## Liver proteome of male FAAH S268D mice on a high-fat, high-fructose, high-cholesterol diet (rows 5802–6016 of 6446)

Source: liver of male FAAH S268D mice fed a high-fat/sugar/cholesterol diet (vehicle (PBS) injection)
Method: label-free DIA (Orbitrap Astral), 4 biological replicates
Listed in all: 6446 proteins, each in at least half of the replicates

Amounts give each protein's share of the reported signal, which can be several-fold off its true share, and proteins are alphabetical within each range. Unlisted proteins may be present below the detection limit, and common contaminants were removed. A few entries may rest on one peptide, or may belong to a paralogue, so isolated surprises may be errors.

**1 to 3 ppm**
{"gene name": "Aagab", "description": "Alpha- and gamma-adaptin-binding protein p34"}
{"gene name": "Abcc9", "description": "ATP-binding cassette sub-family C member 9"}
{"gene name": "Abcd2", "description": "ATP-binding cassette sub-family D member 2"}
{"gene name": "Acbd6", "description": "Acyl-CoA-binding domain-containing protein 6"}
{"gene name": "Adarb1", "description": "Double-stranded RNA-specific editase 1"}
{"gene name": "Adgre5", "description": "Adhesion G protein-coupled receptor E5"}
{"gene name": "Afg2b", "description": "ATPase family gene 2 protein homolog B"}
{"gene name": "Agap3", "description": "Arf-GAP with GTPase, ANK repeat and PH domain-containing protein 3"}
{"gene name": "Akap12", "description": "A-kinase anchor protein 12"}
{"gene name": "Aldh18a1", "description": "Delta-1-pyrroline-5-carboxylate synthase"}
{"gene name": "Alox12", "description": "Polyunsaturated fatty acid lipoxygenase ALOX12"}
{"gene name": "Ap4e1", "description": "AP-4 complex subunit epsilon-1"}
{"gene name": "App", "description": "Amyloid-beta precursor protein"}
{"gene name": "Arhgap45", "description": "Rho GTPase-activating protein 45"}
{"gene name": "Armc6", "description": "Armadillo repeat-containing protein 6"}
{"gene name": "Armc8", "description": "Armadillo repeat-containing protein 8"}
{"gene name": "Arnt", "description": "Aryl hydrocarbon receptor nuclear translocator"}
{"gene name": "Arrdc3", "description": "Arrestin domain-containing protein 3"}
{"gene name": "Art4", "description": "Ecto-ADP-ribosyltransferase 4"}
{"gene name": "Asns", "description": "Asparagine synthetase [glutamine-hydrolyzing]"}
{"gene name": "Atxn1", "description": "Ataxin-1"}
{"gene name": "Avl9", "description": "Late secretory pathway protein AVL9 homolog"}
{"gene name": "Axl", "description": "Tyrosine-protein kinase receptor UFO"}
{"gene name": "Bicd2", "description": "Protein bicaudal D homolog 2"}
{"gene name": "Bysl", "description": "Bystin"}
{"gene name": "Camk2g", "description": "Calcium/calmodulin-dependent protein kinase type II subunit gamma"}
{"gene name": "Cbfb", "description": "Core-binding factor subunit beta"}
{"gene name": "Ccm2", "description": "Cerebral cavernous malformations protein 2 homolog"}
{"gene name": "Ccpg1", "description": "Cell cycle progression protein 1"}
{"gene name": "Cd84", "description": "SLAM family member 5"}
{"gene name": "Cela3b", "description": "Chymotrypsin-like elastase family member 3B"}
{"gene name": "Cenpa", "description": "Histone H3-like centromeric protein A"}
{"gene name": "Cetn3", "description": "Centrin-3"}
{"gene name": "Cldnd1", "description": "Claudin domain-containing protein 1"}
{"gene name": "Clec14a", "description": "C-type lectin domain family 14 member A"}
{"gene name": "Clic5", "description": "Chloride intracellular channel protein 5"}
{"gene name": "Clk3", "description": "Dual specificity protein kinase CLK3"}
{"gene name": "Clps", "description": "Colipase"}
{"gene name": "Col3a1", "description": "Collagen alpha-1(III) chain"}
{"gene name": "Col6a5", "description": "Collagen alpha-5(VI) chain"}
{"gene name": "Colec11", "description": "Collectin-11"}
{"gene name": "Crybb3", "description": "Beta-crystallin B3"}
{"gene name": "Cttnbp2nl", "description": "CTTNBP2 N-terminal-like protein"}
{"gene name": "Cyb5r1", "description": "NADH-cytochrome b5 reductase 1"}
{"gene name": "Cyth4", "description": "Cytohesin-4"}
{"gene name": "Dapk1", "description": "Death-associated protein kinase 1"}
{"gene name": "Dcun1d2", "description": "DCN1-like protein 2"}
{"gene name": "Ddx18", "description": "ATP-dependent RNA helicase DDX18"}
{"gene name": "Dhx38", "description": "Pre-mRNA-splicing factor ATP-dependent RNA helicase PRP16"}
{"gene name": "Dhx8", "description": "ATP-dependent RNA helicase DHX8"}
{"gene name": "Dnajb14", "description": "DnaJ homolog subfamily B member 14"}
{"gene name": "Dnm3", "description": "Dynamin-3"}
{"gene name": "Dnmt1", "description": "DNA (cytosine-5)-methyltransferase 1"}
{"gene name": "Eef2k", "description": "Eukaryotic elongation factor 2 kinase"}
{"gene name": "Eif1ad", "description": "Probable RNA-binding protein EIF1AD"}
{"gene name": "Elane", "description": "Neutrophil elastase"}
{"gene name": "Endod1", "description": "Endonuclease domain-containing 1 protein"}
{"gene name": "Exog", "description": "Nuclease EXOG, mitochondrial"}
{"gene name": "Fam76b", "description": "Protein FAM76B"}
{"gene name": "Fbxl15", "description": "F-box/LRR-repeat protein 15"}
{"gene name": "Fbxo30", "description": "F-box only protein 30"}
{"gene name": "Fhod1", "description": "FH1/FH2 domain-containing protein 1"}
{"gene name": "Frmd4a", "description": "FERM domain-containing protein 4A"}
{"gene name": "Garem1", "description": "GRB2-associated and regulator of MAPK protein"}
{"gene name": "Gemin2", "description": "Gem-associated protein 2"}
{"gene name": "Ggps1", "description": "Geranylgeranyl pyrophosphate synthase"}
{"gene name": "Ggt6", "description": "Glutathione hydrolase 6"}
{"gene name": "Gjb2", "description": "Gap junction beta-2 protein"}
{"gene name": "Gm12250", "description": "Interferon-gamma-inducible GTPase 10"}
{"gene name": "Gp1bb", "description": "Platelet glycoprotein Ib beta chain"}
{"gene name": "Gpalpp1", "description": "GPALPP motifs-containing protein 1"}
{"gene name": "Gpr107", "description": "Protein GPR107"}
{"gene name": "Gpsm3", "description": "G-protein-signaling modulator 3"}
{"gene name": "Grtp1", "description": "Growth hormone-regulated TBC protein 1"}
{"gene name": "Gtf3c5", "description": "General transcription factor 3C polypeptide 5"}
{"gene name": "H2-DMa", "description": "Class II histocompatibility antigen, M alpha chain"}
{"gene name": "Heatr5a", "description": "HEAT repeat-containing protein 5A"}
{"gene name": "Herc1", "description": "HECT-type E3 ubiquitin transferase"}
{"gene name": "Homer1", "description": "Homer protein homolog 1"}
{"gene name": "Icam2", "description": "Intercellular adhesion molecule 2"}
{"gene name": "Ifi207", "description": "Interferon activated gene 207"}
{"gene name": "Ighv3-6", "description": "Ig heavy chain V region 3-6"}
{"gene name": "Ighv5-12", "description": "Ig heavy chain V region 5-84"}
{"gene name": "Igkv6-32", "description": "Immunoglobulin kappa variable 6-32"}
{"gene name": "Ikbke", "description": "Inhibitor of nuclear factor kappa-B kinase subunit epsilon"}
{"gene name": "Impdh1", "description": "Inosine-5'-monophosphate dehydrogenase 1"}
{"gene name": "Inpp4a", "description": "Inositol polyphosphate-4-phosphatase type I A"}
{"gene name": "Inpp5a", "description": "Inositol polyphosphate-5-phosphatase A"}
{"gene name": "Inpp5b", "description": "Type II inositol 1,4,5-trisphosphate 5-phosphatase"}
{"gene name": "Ints12", "description": "Integrator complex subunit 12"}
{"gene name": "Irs2", "description": "Insulin receptor substrate 2"}
{"gene name": "Kif3b", "description": "Kinesin-like protein KIF3B"}
{"gene name": "Lama4", "description": "Laminin subunit alpha-4"}
{"gene name": "Lmod1", "description": "Leiomodin-1"}
{"gene name": "Lpxn", "description": "Leupaxin"}
{"gene name": "Lrrc8d", "description": "Volume-regulated anion channel subunit LRRC8D"}
{"gene name": "Lyar", "description": "Cell growth-regulating nucleolar protein"}
{"gene name": "Mad2l1", "description": "Mitotic spindle assembly checkpoint protein MAD2A"}
{"gene name": "Mbd3", "description": "Methyl-CpG-binding domain protein 3"}
{"gene name": "Mcc", "description": "Mutated in colorectal cancers"}
{"gene name": "Mcm3", "description": "DNA replication licensing factor MCM3"}
{"gene name": "Mettl21A", "description": "Protein N-lysine methyltransferase METTL21A"}
{"gene name": "Mier1", "description": "Mesoderm induction early response protein 1"}
{"gene name": "Mmrn2", "description": "Multimerin-2"}
{"gene name": "Mphosph6", "description": "M-phase phosphoprotein 6"}
{"gene name": "Mplkip", "description": "M-phase-specific PLK1-interacting protein"}
{"gene name": "Mpp7", "description": "MAGUK p55 subfamily member 7"}
{"gene name": "Msh2", "description": "DNA mismatch repair protein Msh2"}
{"gene name": "Mt2", "description": "Metallothionein-2"}
{"gene name": "Mtfmt", "description": "Methionyl-tRNA formyltransferase, mitochondrial"}
{"gene name": "Mthfd1l", "description": "Monofunctional C1-tetrahydrofolate synthase, mitochondrial"}
{"gene name": "Myh2", "description": "Myosin-2"}
{"gene name": "Myo1f", "description": "Unconventional myosin-If"}
{"gene name": "Myo5a", "description": "Unconventional myosin-Va"}
{"gene name": "Myom1", "description": "Myomesin-1"}
{"gene name": "Naa38", "description": "N-alpha-acetyltransferase 38, NatC auxiliary subunit"}
{"gene name": "Naaladl2", "description": "N-acetylated alpha-linked acidic dipeptidase-like 2"}
{"gene name": "Ncaph", "description": "Condensin complex subunit 2"}
{"gene name": "Ncf1", "description": "Neutrophil cytosol factor 1"}
{"gene name": "Ncoa2", "description": "Nuclear receptor coactivator 2"}
{"gene name": "Ncoa3", "description": "Nuclear receptor coactivator 3"}
{"gene name": "Ndufaf8", "description": "NADH dehydrogenase [ubiquinone] 1 alpha subcomplex assembly factor 8"}
{"gene name": "Necab1", "description": "N-terminal EF-hand calcium-binding protein 1"}
{"gene name": "Nfkb2", "description": "Nuclear factor NF-kappa-B p100 subunit"}
{"gene name": "Nme7", "description": "Nucleoside diphosphate kinase homolog 7"}
{"gene name": "Nudt1", "description": "Oxidized purine nucleoside triphosphate hydrolase"}
{"gene name": "Nudt6", "description": "Nucleoside diphosphate-linked moiety X motif 6"}
{"gene name": "Osbpl2", "description": "Oxysterol-binding protein-related protein 2"}
{"gene name": "P01662", "description": "Ig kappa chain V-III region ABPC 22/PC 9245"}
{"gene name": "Pcm1", "description": "Pericentriolar material 1 protein"}
{"gene name": "Pdgfrb", "description": "Platelet-derived growth factor receptor beta"}
{"gene name": "Pdzd8", "description": "PDZ domain-containing protein 8"}
{"gene name": "Phlda1", "description": "Pleckstrin homology-like domain family A member 1"}
{"gene name": "Pip5k1c", "description": "Phosphatidylinositol 4-phosphate 5-kinase type-1 gamma"}
{"gene name": "Pld1", "description": "Phospholipase D1"}
{"gene name": "Plgrkt", "description": "Plasminogen receptor (KT)"}
{"gene name": "Polr2m", "description": "DNA-directed RNA polymerase II subunit GRINL1A"}
{"gene name": "Postn", "description": "Periostin"}
{"gene name": "Ppic", "description": "Peptidyl-prolyl cis-trans isomerase C"}
{"gene name": "Ppil2", "description": "RING-type E3 ubiquitin-protein ligase PPIL2"}
{"gene name": "Ppl", "description": "Periplakin"}
{"gene name": "Prg4", "description": "Proteoglycan 4"}
{"gene name": "Prrc2b", "description": "Protein PRRC2B"}
{"gene name": "Ptpn3", "description": "Tyrosine-protein phosphatase non-receptor type 3"}
{"gene name": "Qsox2", "description": "Sulfhydryl oxidase 2"}
{"gene name": "Rabl3", "description": "Rab-like protein 3"}
{"gene name": "Rbm7", "description": "RNA-binding protein 7"}
{"gene name": "Rfc1", "description": "Replication factor C subunit 1"}
{"gene name": "Rictor", "description": "Rapamycin-insensitive companion of mTOR"}
{"gene name": "Rnf121", "description": "E3 ubiquitin ligase Rnf121"}
{"gene name": "Rnf31", "description": "E3 ubiquitin-protein ligase RNF31"}
{"gene name": "Rpl7l1", "description": "Large ribosomal subunit protein uL30-like 1"}
{"gene name": "Rprd1a", "description": "Regulation of nuclear pre-mRNA domain-containing protein 1A"}
{"gene name": "Rprd2", "description": "Regulation of nuclear pre-mRNA domain-containing protein 2"}
{"gene name": "Rrp1", "description": "Ribosomal RNA processing protein 1 homolog A"}
{"gene name": "Rrp1b", "description": "Ribosomal RNA processing protein 1 homolog B"}
{"gene name": "Rtn1", "description": "Reticulon-1"}
{"gene name": "Saal1", "description": "Protein SAAL1"}
{"gene name": "Scap", "description": "Sterol regulatory element-binding protein cleavage-activating protein"}
{"gene name": "Sccpdh", "description": "Saccharopine dehydrogenase-like oxidoreductase"}
{"gene name": "Secisbp2l", "description": "Selenocysteine insertion sequence-binding protein 2-like"}
{"gene name": "Septin6", "description": "Septin-6"}
{"gene name": "Sfswap", "description": "Splicing factor, suppressor of white-apricot homolog"}
{"gene name": "Slc12a9", "description": "Solute carrier family 12 member 9"}
{"gene name": "Slc22a5", "description": "Organic cation/carnitine transporter 2"}
{"gene name": "Slc9a9", "description": "Sodium/hydrogen exchanger 9"}
{"gene name": "Snupn", "description": "Snurportin-1"}
{"gene name": "Snx14", "description": "Sorting nexin-14"}
{"gene name": "Sp1", "description": "Transcription factor Sp1"}
{"gene name": "Sparc", "description": "SPARC"}
{"gene name": "Sptlc2", "description": "Serine palmitoyltransferase 2"}
{"gene name": "Ss18", "description": "Protein SSXT"}
{"gene name": "Sting1", "description": "Stimulator of interferon genes protein"}
{"gene name": "Stk10", "description": "Serine/threonine-protein kinase 10"}
{"gene name": "Stk11", "description": "Serine/threonine-protein kinase STK11"}
{"gene name": "Taf4", "description": "TATA-box binding protein associated factor 4"}
{"gene name": "Taf9", "description": "Transcription initiation factor TFIID subunit 9"}
{"gene name": "Tbc1d7", "description": "TBC1 domain family member 7"}
{"gene name": "Tbl1x", "description": "F-box-like/WD repeat-containing protein TBL1X"}
{"gene name": "Tent4b", "description": "Terminal nucleotidyltransferase 4B"}
{"gene name": "Tfe3", "description": "Transcription factor E3"}
{"gene name": "Timm17a", "description": "Mitochondrial import inner membrane translocase subunit Tim17-A"}
{"gene name": "Tma16", "description": "Translation machinery-associated protein 16"}
{"gene name": "Tmem102", "description": "Transmembrane protein 102"}
{"gene name": "Tmem30b", "description": "Cell cycle control protein 50B"}
{"gene name": "Tmem97", "description": "Sigma intracellular receptor 2"}
{"gene name": "Toe1", "description": "Target of EGR1 protein 1"}
{"gene name": "Traf6", "description": "TNF receptor-associated factor 6"}
{"gene name": "Trim47", "description": "E3 ubiquitin-protein ligase TRIM47"}
{"gene name": "Trmt1l", "description": "tRNA (guanine(27)-N(2))-dimethyltransferase"}
{"gene name": "Tsc1", "description": "Hamartin"}
{"gene name": "Tsc22d2", "description": "TSC22 domain family protein 2"}
{"gene name": "Tsen34", "description": "tRNA-splicing endonuclease subunit Sen34"}
{"gene name": "Tspan14", "description": "Tetraspanin-14"}
{"gene name": "Ttc33", "description": "Tetratricopeptide repeat protein 33"}
{"gene name": "Tut1", "description": "Speckle targeted PIP5K1A-regulated poly(A) polymerase"}
{"gene name": "Tut4", "description": "Terminal uridylyltransferase 4"}
{"gene name": "Twsg1", "description": "Twisted gastrulation protein homolog 1"}
{"gene name": "Ubr5", "description": "E3 ubiquitin-protein ligase UBR5"}
{"gene name": "Usp2", "description": "Ubiquitin carboxyl-terminal hydrolase 2"}
{"gene name": "Usp30", "description": "Ubiquitin carboxyl-terminal hydrolase 30"}
{"gene name": "Vipas39", "description": "Spermatogenesis-defective protein 39 homolog"}
{"gene name": "Vps41", "description": "Vacuolar protein sorting-associated protein 41 homolog"}
{"gene name": "Vrk2", "description": "Serine/threonine-protein kinase VRK2"}
{"gene name": "Was", "description": "Actin nucleation-promoting factor WAS"}
{"gene name": "Wdr12", "description": "Ribosome biogenesis protein WDR12"}
{"gene name": "Ythdc2", "description": "3'-5' RNA helicase YTHDC2"}
{"gene name": "Zer1", "description": "Protein zer-1 homolog"}
{"gene name": "Zfyve16", "description": "Zinc finger FYVE domain-containing protein 16"}
{"gene name": "Zfyve26", "description": "Zinc finger FYVE domain-containing protein 26"}
{"gene name": "Zmiz1", "description": "Zinc finger MIZ domain-containing protein 1"}
{"gene name": "Znf22", "description": "Zinc finger protein 22"}
{"gene name": "Znf281", "description": "Zinc finger protein 281"}
{"gene name": "Znf330", "description": "Zinc finger protein 330"}
{"gene name": "Znf512", "description": "Zinc finger protein 512"}